## SBA1 Co-chaperone protein SBA1 in Saccharomyces cerevisiae

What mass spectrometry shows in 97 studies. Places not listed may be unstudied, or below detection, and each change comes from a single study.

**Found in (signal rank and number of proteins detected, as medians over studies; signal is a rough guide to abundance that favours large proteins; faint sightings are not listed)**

cultured cells [rank 450 of 2900 (88 studies, middle half 310 to 700)]
colonies [rank 460 of 2500 (1 study)]
meiotic cells [rank 560 of 2600 (1 study)]
yeast bread (Triticum aestivum with Saccharomyces cerevisiae) [rank 680 of 1400 (1 study)]

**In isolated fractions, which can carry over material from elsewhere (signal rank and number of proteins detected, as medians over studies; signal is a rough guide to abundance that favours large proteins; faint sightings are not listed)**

cultured cells, cytosol [rank 270 of 2600 (1 study)]
cultured cells, soluble fraction [rank 440 of 2700 (3 studies, 310 to 800)]
cultured cells, nucleus [rank 730 of 3300 (1 study)]
cultured cells, 24,000 g pellet [rank 860 of 3400 (1 study)]
cultured cells, 12,000 g pellet [rank 890 of 3600 (1 study)]
cultured cells, 3,000 g pellet [rank 960 of 3900 (1 study)]
cultured cells, 1,000 g pellet [rank 1000 of 3900 (1 study)]
cultured cells, chromatin [rank 1100 of 4000 (1 study)]
cultured cells, 6,000 g pellet [rank 1200 of 4000 (1 study)]

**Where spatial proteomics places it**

cytosol [yeast cells]

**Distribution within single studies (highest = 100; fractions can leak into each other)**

fractions of cultured cells: whole 100, crude membranes 16, carbonate-washed membranes 12, ER membranes, Rtn1 immunoisolation 4
fractions of cultured cells: 30 kDa filter retentate 100, 50 kDa filter retentate 79, 100 kDa filter retentate 28
fractions of cultured cells: cytosol 100, 3,000 g pellet 27, 1,000 g pellet 24, 6,000 g pellet 19, down to 78,000 g pellet 3

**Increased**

Saccharomyces cerevisiae P1 strain colonies grown 4 days on GMA medium | psr1 psr2 double deletion vs wild type | 1.6× (n=3)
wild-type Saccharomyces cerevisiae cells grown in SCD medium | tunicamycin (4 h) vs untreated | 1.5× (n=4)
wild-type Saccharomyces cerevisiae cells grown in SCD medium | tunicamycin (4 h) vs untreated, in rpn4 deletion cells | 1.6× (n=4)
BY4741 yeast cells | NatA catalytic subunit (naa10) knockout vs wild type, both in synthetic complete medium at 30 °C | 2.3× (n=4)
BY4741 yeast cells | NatA knockout vs wild type, both grown on glycerol | 3.6× (n=3)
Saccharomyces cerevisiae cells | 42 °C for 60 min vs 25 °C, Hsf1-depleted Msn2/4-deleted cells | 1.5× (n=3)
clarified lysate of Saccharomyces cerevisiae BY4742 cells from log-phase culture | desiccated and rehydrated soluble fraction vs total lysate | 1.8× (n=3)

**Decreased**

Saccharomyces cerevisiae cells | ethanol vs glucose as carbon source, wild type | 1.5× (n=4)

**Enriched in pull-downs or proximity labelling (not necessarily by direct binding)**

anti-HA pull-downs from Saccharomyces cerevisiae cell lysates | HA-PUB1 mutant N pull-down vs background control pull-down | quantified only in PUB1 mutant N (n=5)

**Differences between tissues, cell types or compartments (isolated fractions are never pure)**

Saccharomyces cerevisiae cells expressing Elo3 bait grown in SCD complete medium | Elo3-isolated ER membranes vs whole cell lysate | 3.1× lower (n=3)
Saccharomyces cerevisiae cells expressing Rtn1 bait grown in SCD complete medium | Rtn1-isolated ER membranes vs whole cell lysate | 2.8× lower (n=3)